Proteome of untreated CAPN2-knockout human THP-1 monocytic cells (rows 1–388 of 1164)

Calpain-2, encoded by CAPN2, is a calcium-activated cysteine protease that works with the small subunit CAPNS1 and overlaps in function with calpain-1. CAPN2 was disrupted in THP-1 monocytic cells by lentiviral CRISPR-Cas9 followed by puromycin selection and single-cell cloning. Untreated knockout cells were lysed whole, and their proteins were digested, labelled by reductive dimethylation and measured by LC-MS/MS.

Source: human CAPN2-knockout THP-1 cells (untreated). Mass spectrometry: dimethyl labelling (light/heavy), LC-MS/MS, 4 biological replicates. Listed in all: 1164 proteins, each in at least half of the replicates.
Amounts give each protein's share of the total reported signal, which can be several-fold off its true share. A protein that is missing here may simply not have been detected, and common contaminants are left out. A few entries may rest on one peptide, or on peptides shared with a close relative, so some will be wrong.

| rank | gene | abundance (%) |
| --- | --- | --- |
| 1 | ACTB/ACTG2 | 6.3 |
| 2 | CAP1 | 3.6 |
| 3 | EEF1A1P5/EEF1A1 | 3.5 |
| 4 | HSP90AB1/HSP90AB3P | 3.5 |
| 5 | H2BC13/H2BC14/H2BC15/… | 2.8 |
| 6 | HSPA8/HSPA2 | 2.6 |
| 7 | TUBA1B | 1.5 |
| 8 | MYH9/MYH10 | 1.3 |
| 9 | NPM1 | 1.3 |
| 10 | CALR | 1.2 |
| 11 | H4C1 | 1.2 |
| 12 | HSP90B1/HSP90B2P | 1.2 |
| 13 | NCL | 1.1 |
| 14 | P4HB | 1.1 |
| 15 | ALDOA | 1 |
| 16 | HSPA5/MTMR10 | 1 |
| 17 | HNRNPA2B1 | 0.88 |
| 18 | HSP90AA1/HSP90AA2P/HSP90AA5P/… | 0.87 |
| 19 | ENO1/ENO3 | 0.86 |
| 20 | AHNAK | 0.85 |
| 21 | CAPG | 0.84 |
| 22 | PGK1/PGK2 | 0.81 |
| 23 | VIM/DES | 0.81 |
| 24 | TUBB4B | 0.81 |
| 25 | LMNA | 0.77 |
| 26 | PKM | 0.76 |
| 27 | HSPB1 | 0.73 |
| 28 | H3C15/H3-4/H3C1/… | 0.71 |
| 29 | MSN/RWDD1/RDX | 0.71 |
| 30 | CA2 | 0.69 |
| 31 | HNRNPK | 0.66 |
| 32 | PDIA3/SLC4A11 | 0.65 |
| 33 | HNRNPU | 0.64 |
| 34 | YWHAZ | 0.61 |
| 35 | CORO1A | 0.61 |
| 36 | SERBP1 | 0.6 |
| 37 | HSPA9 | 0.54 |
| 38 | ACTA1/ACTC1/ACTG2/… | 0.52 |
| 39 | CAT | 0.51 |
| 40 | CFL1/CFL2 | 0.49 |
| 41 | GSN | 0.49 |
| 42 | CANX | 0.47 |
| 43 | HSPD1 | 0.47 |
| 44 | EEF1G | 0.46 |
| 45 | IDH2 | 0.45 |
| 46 | LGALS1 | 0.44 |
| 47 | LMNB1 | 0.44 |
| 48 | H1-4/H1-1/H1-6 | 0.42 |
| 49 | LCP1/PLS3 | 0.41 |
| 50 | ACTN4 | 0.41 |
| 51 | PFN1 | 0.4 |
| 52 | H1-5 | 0.39 |
| 53 | PPIA/PPIAL4F/PPIAL4C/… | 0.38 |
| 54 | HNRNPC | 0.37 |
| 55 | HNRNPA0 | 0.36 |
| 56 | ARHGDIB | 0.35 |
| 57 | LDHB | 0.34 |
| 58 | HNRNPD | 0.34 |
| 59 | CLIC1 | 0.33 |
| 60 | LDHA | 0.33 |
| 61 | EEF2 | 0.32 |
| 62 | HNRNPA1/HNRNPA1L2 | 0.31 |
| 63 | SYNCRIP | 0.31 |
| 64 | TPM3 | 0.3 |
| 65 | PDIA4 | 0.3 |
| 66 | PDIA6 | 0.3 |
| 67 | HDGF | 0.29 |
| 68 | TPR | 0.29 |
| 69 | TKT | 0.29 |
| 70 | HSD17B10 | 0.28 |
| 71 | HYOU1 | 0.28 |
| 72 | HSPE1 | 0.28 |
| 73 | SFPQ | 0.28 |
| 74 | XRCC5 | 0.27 |
| 75 | TUBB | 0.26 |
| 76 | XRCC6 | 0.26 |
| 77 | CCT8 | 0.26 |
| 78 | YWHAG | 0.25 |
| 79 | H2AC14/H2AC12/H2AJ/… | 0.25 |
| 80 | UBA1 | 0.24 |
| 81 | PRDX1 | 0.24 |
| 82 | ACTN1 | 0.24 |
| 83 | TRIM28 | 0.24 |
| 84 | YBX1/YBX2 | 0.24 |
| 85 | ATP5F1B | 0.24 |
| 86 | HNRNPL | 0.23 |
| 87 | RBMX/RBMXL1 | 0.23 |
| 88 | HSPA4 | 0.23 |
| 89 | FUS | 0.23 |
| 90 | TLN1 | 0.23 |
| 91 | FASN | 0.22 |
| 92 | HSPA6/HSPA7 | 0.21 |
| 93 | ANP32A/ANP32D/ANP32CP | 0.21 |
| 94 | YWHAB | 0.2 |
| 95 | NME2/NME2P1 | 0.2 |
| 96 | RPN1 | 0.2 |
| 97 | GANAB | 0.19 |
| 98 | PRKCSH | 0.19 |
| 99 | VCP | 0.19 |
| 100 | RPS3A | 0.19 |
| 101 | RPSA | 0.19 |
| 102 | GAPDH/GAPDHS | 0.18 |
| 103 | STIP1 | 0.17 |
| 104 | DHX9 | 0.17 |
| 105 | BUB1 | 0.17 |
| 106 | RPL5 | 0.17 |
| 107 | TAGLN2/TAGLN3 | 0.16 |
| 108 | PARP1 | 0.15 |
| 109 | NONO | 0.15 |
| 110 | ALDOC | 0.15 |
| 111 | RACK1 | 0.15 |
| 112 | ANXA6 | 0.15 |
| 113 | HMGB1/HMGB1P1 | 0.15 |
| 114 | SUB1 | 0.15 |
| 115 | HSPA1B/HSPA1A | 0.15 |
| 116 | TALDO1 | 0.15 |
| 117 | ITGB2 | 0.15 |
| 118 | HNRNPH1 | 0.14 |
| 119 | MCM6 | 0.14 |
| 120 | MDH1 | 0.14 |
| 121 | SOD1 | 0.14 |
| 122 | CDC37 | 0.14 |
| 123 | CDC42/RHOJ/RHOQ | 0.14 |
| 124 | SET/SETSIP | 0.14 |
| 125 | RPS4X/RPS4Y1/RPS4Y2 | 0.14 |
| 126 | HNRNPA3 | 0.14 |
| 127 | ARPC1B | 0.14 |
| 128 | KHSRP | 0.13 |
| 129 | SLC25A6/SLC25A4 | 0.13 |
| 130 | FSCN1 | 0.13 |
| 131 | SRSF1 | 0.13 |
| 132 | CCT3 | 0.13 |
| 133 | ANXA2/ANXA2P2 | 0.13 |
| 134 | RBBP4 | 0.13 |
| 135 | IQGAP1/IQGAP3 | 0.13 |
| 136 | TXN | 0.13 |
| 137 | H1-0 | 0.13 |
| 138 | EEF1D | 0.13 |
| 139 | CAPZA1/CAPZA2 | 0.13 |
| 140 | PHGDH | 0.13 |
| 141 | STMN1 | 0.13 |
| 142 | MACROH2A1/MACROH2A2 | 0.13 |
| 143 | RPLP0 | 0.13 |
| 144 | BASP1 | 0.12 |
| 145 | RPL4 | 0.12 |
| 146 | WDR1 | 0.12 |
| 147 | PGAM1/PGAM2/PGAM4 | 0.12 |
| 148 | SFN | 0.12 |
| 149 | HCLS1 | 0.12 |
| 150 | DDX17 | 0.12 |
| 151 | RPL6 | 0.12 |
| 152 | HNRNPM | 0.12 |
| 153 | MCM3 | 0.12 |
| 154 | RPL3/RPL3L | 0.12 |
| 155 | RPS2 | 0.12 |
| 156 | FABP5/FABP5P3 | 0.12 |
| 157 | HSPH1 | 0.11 |
| 158 | CLTC/CLTCL1 | 0.11 |
| 159 | RPS6 | 0.11 |
| 160 | RPS9 | 0.11 |
| 161 | ARHGDIA | 0.11 |
| 162 | NASP | 0.11 |
| 163 | VDAC1 | 0.11 |
| 164 | PRKDC | 0.11 |
| 165 | ACTR3/ACTR3B/ACTR3C | 0.11 |
| 166 | SSB/GOLGA6L1/GOLGA6L22 | 0.11 |
| 167 | HMGB2/SP100 | 0.11 |
| 168 | MDH2 | 0.11 |
| 169 | SRSF7 | 0.11 |
| 170 | EPRS1 | 0.11 |
| 171 | PGD | 0.1 |
| 172 | TPI1 | 0.1 |
| 173 | ETFA | 0.1 |
| 174 | DDX39B | 0.1 |
| 175 | ATP5F1A | 0.1 |
| 176 | CES1/CES1P1 | 0.1 |
| 177 | EEF1B2 | 0.1 |
| 178 | RNH1 | 0.1 |
| 179 | CBX3/CBX1 | 0.1 |
| 180 | YWHAQ | 0.1 |
| 181 | S100A4 | 0.099 |
| 182 | RHOA | 0.098 |
| 183 | SLC25A3 | 0.095 |
| 184 | PGM2 | 0.095 |
| 185 | YWHAE | 0.094 |
| 186 | MATR3 | 0.094 |
| 187 | MYDGF | 0.094 |
| 188 | APEX1 | 0.094 |
| 189 | EIF4A1 | 0.093 |
| 190 | CKAP4 | 0.093 |
| 191 | ANPEP | 0.092 |
| 192 | ACLY | 0.092 |
| 193 | SAMHD1 | 0.092 |
| 194 | PLIN3 | 0.091 |
| 195 | PCBP1/PCBP3 | 0.09 |
| 196 | ATP1A1/ATP1A3 | 0.09 |
| 197 | RPL13 | 0.09 |
| 198 | EZR | 0.09 |
| 199 | RPS19 | 0.09 |
| 200 | SAFB | 0.088 |
| 201 | GDI2 | 0.088 |
| 202 | NAP1L1 | 0.087 |
| 203 | CACYBP | 0.087 |
| 204 | AARS1 | 0.086 |
| 205 | ACTR2 | 0.086 |
| 206 | RPS8 | 0.085 |
| 207 | RPS13 | 0.084 |
| 208 | SF3B2 | 0.084 |
| 209 | FUBP1 | 0.084 |
| 210 | CCT2 | 0.083 |
| 211 | RPL28 | 0.083 |
| 212 | TUBB6/TUBB8B | 0.083 |
| 213 | UTS2 | 0.082 |
| 214 | GPI | 0.082 |
| 215 | SRSF6/SRSF4 | 0.081 |
| 216 | CCT7 | 0.081 |
| 217 | PTMA | 0.081 |
| 218 | COPA | 0.081 |
| 219 | NUDC | 0.08 |
| 220 | ILF3 | 0.08 |
| 221 | ST13/ST13P5 | 0.08 |
| 222 | TUFM | 0.079 |
| 223 | RPS16 | 0.079 |
| 224 | RAN | 0.078 |
| 225 | HADHA | 0.078 |
| 226 | PLEC | 0.078 |
| 227 | ANXA5 | 0.077 |
| 228 | RPS25 | 0.077 |
| 229 | ERLIN2/ARHGAP30 | 0.077 |
| 230 | GLO1 | 0.076 |
| 231 | SNRNP70 | 0.076 |
| 232 | SND1 | 0.075 |
| 233 | RANBP1/PKIB | 0.074 |
| 234 | DDX5 | 0.074 |
| 235 | PA2G4 | 0.073 |
| 236 | RPS20 | 0.073 |
| 237 | PPIB | 0.072 |
| 238 | CAPZB | 0.071 |
| 239 | ARPC5 | 0.071 |
| 240 | CCAR2 | 0.071 |
| 241 | RPS3 | 0.07 |
| 242 | MTDH | 0.07 |
| 243 | ESYT1 | 0.07 |
| 244 | BSG | 0.07 |
| 245 | ATIC | 0.068 |
| 246 | IMMT | 0.067 |
| 247 | DPP7 | 0.067 |
| 248 | AHSA1 | 0.067 |
| 249 | EIF5A/EIF5A2/EIF5AL1 | 0.067 |
| 250 | LRRFIP1/LRRFIP2 | 0.066 |
| 251 | NAP1L4 | 0.066 |
| 252 | DPYSL2/DPYSL3/CRMP1 | 0.065 |
| 253 | RPL22 | 0.064 |
| 254 | PPT1 | 0.063 |
| 255 | PTPN6 | 0.063 |
| 256 | WARS1 | 0.062 |
| 257 | RSL1D1 | 0.062 |
| 258 | RUVBL1 | 0.062 |
| 259 | GLUD1 | 0.062 |
| 260 | SRSF2 | 0.062 |
| 261 | RPL7/TRRAP | 0.061 |
| 262 | MCM2 | 0.061 |
| 263 | RAB1B/RAB1A/RAB1C | 0.061 |
| 264 | NUCB2 | 0.061 |
| 265 | RAC2 | 0.061 |
| 266 | EIF4G1 | 0.06 |
| 267 | PABPC1/PABPC3 | 0.06 |
| 268 | MYL6 | 0.06 |
| 269 | PEBP1 | 0.06 |
| 270 | RPL21 | 0.06 |
| 271 | RPS7 | 0.059 |
| 272 | TCP1 | 0.059 |
| 273 | HNRNPF | 0.059 |
| 274 | MCM7 | 0.058 |
| 275 | RPL8 | 0.058 |
| 276 | RPL10A | 0.058 |
| 277 | TOR1AIP1 | 0.057 |
| 278 | SHMT2 | 0.057 |
| 279 | PNP | 0.057 |
| 280 | PAICS | 0.056 |
| 281 | FERMT3 | 0.056 |
| 282 | H1-10 | 0.055 |
| 283 | TMPO | 0.055 |
| 284 | IMPDH2 | 0.055 |
| 285 | RPL23 | 0.054 |
| 286 | PSMA5 | 0.054 |
| 287 | NAPRT | 0.054 |
| 288 | TMED2 | 0.053 |
| 289 | CTSD | 0.053 |
| 290 | CCT4 | 0.053 |
| 291 | LMAN2 | 0.053 |
| 292 | ARPC2 | 0.052 |
| 293 | ARF1/ARF3/ARF5 | 0.052 |
| 294 | UBE2V2 | 0.052 |
| 295 | EIF3B | 0.052 |
| 296 | RCSD1 | 0.051 |
| 297 | CCT6A/CCT6B | 0.051 |
| 298 | CPNE1 | 0.051 |
| 299 | SKP1 | 0.05 |
| 300 | HSP90AB2P | 0.05 |
| 301 | NUCKS1 | 0.05 |
| 302 | ZMPSTE24 | 0.05 |
| 303 | SLC1A5 | 0.049 |
| 304 | MCM4/MCM8 | 0.049 |
| 305 | NACA/NACA4P | 0.049 |
| 306 | C1QBP | 0.049 |
| 307 | NOLC1 | 0.049 |
| 308 | MTHFD1 | 0.049 |
| 309 | SUMO4 | 0.048 |
| 310 | RPL18 | 0.048 |
| 311 | DDX21 | 0.048 |
| 312 | EIF2S2 | 0.048 |
| 313 | PSMA2 | 0.048 |
| 314 | FH | 0.047 |
| 315 | TOP2A | 0.047 |
| 316 | GARS1 | 0.047 |
| 317 | RAP1A | 0.047 |
| 318 | EIF4B | 0.046 |
| 319 | SARS1 | 0.046 |
| 320 | RPL18A | 0.046 |
| 321 | PCNA | 0.046 |
| 322 | RPL17 | 0.046 |
| 323 | ZYX | 0.045 |
| 324 | SH3BGRL | 0.045 |
| 325 | APOBR | 0.045 |
| 326 | CNPY3 | 0.045 |
| 327 | HNRNPAB | 0.045 |
| 328 | KPNB1 | 0.045 |
| 329 | PCBP2 | 0.045 |
| 330 | RPL11 | 0.044 |
| 331 | VDAC3 | 0.044 |
| 332 | VASP | 0.044 |
| 333 | COPB2 | 0.044 |
| 334 | PAK2 | 0.043 |
| 335 | S100A11 | 0.043 |
| 336 | DNAJB11 | 0.043 |
| 337 | PPM1G | 0.043 |
| 338 | EWSR1 | 0.043 |
| 339 | SF3B1 | 0.042 |
| 340 | DLD | 0.042 |
| 341 | IDH1 | 0.042 |
| 342 | BCLAF1 | 0.042 |
| 343 | HNRNPDL/SYCE1/SHROOM4 | 0.042 |
| 344 | RPS10/RPS10P5 | 0.042 |
| 345 | S100A6 | 0.042 |
| 346 | VARS1 | 0.042 |
| 347 | LAP3 | 0.042 |
| 348 | PTBP1 | 0.042 |
| 349 | RPS14 | 0.041 |
| 350 | CSRP1 | 0.041 |
| 351 | VAT1 | 0.041 |
| 352 | HMGA1 | 0.041 |
| 353 | MCM5 | 0.041 |
| 354 | RPL24 | 0.041 |
| 355 | DHX15 | 0.041 |
| 356 | SLC3A2 | 0.041 |
| 357 | TOP1 | 0.041 |
| 358 | RAD23B | 0.041 |
| 359 | COLGALT1 | 0.04 |
| 360 | GNB1/GNB4/GNB2 | 0.04 |
| 361 | SMAP2 | 0.04 |
| 362 | LUC7L2/FMC1/LUC7L | 0.04 |
| 363 | H2AZ2/H2AZ1 | 0.04 |
| 364 | CBX5 | 0.04 |
| 365 | MAT2A | 0.04 |
| 366 | SUPT16H | 0.039 |
| 367 | SH3BGRL3 | 0.039 |
| 368 | LMNB2 | 0.039 |
| 369 | EIF3J | 0.039 |
| 370 | RANBP2/RGPD3/RGPD5/… | 0.039 |
| 371 | UBE2L3/UBE2L5 | 0.039 |
| 372 | RPS11 | 0.038 |
| 373 | CLTA | 0.038 |
| 374 | NARS1 | 0.038 |
| 375 | AK2 | 0.038 |
| 376 | PRPF19 | 0.038 |
| 377 | USP14 | 0.037 |
| 378 | PSMA3 | 0.037 |
| 379 | PSMB8 | 0.037 |
| 380 | MAN2B1 | 0.037 |
| 381 | ERP29 | 0.037 |
| 382 | PREP | 0.037 |
| 383 | HNRNPH3 | 0.037 |
| 384 | ACAT1 | 0.037 |
| 385 | SNX3 | 0.036 |
| 386 | ARCN1 | 0.036 |
| 387 | KARS1 | 0.036 |
| 388 | GPX1 | 0.036 |

The profile resembles ordinary THP-1 cells, with actin, CAP1, elongation factor 1-alpha, HSP90 and histones at the top and catalase and vimentin among the abundant proteins. The knockout lines were derived as separate single-cell clones, so clone-to-clone variation is part of what is measured.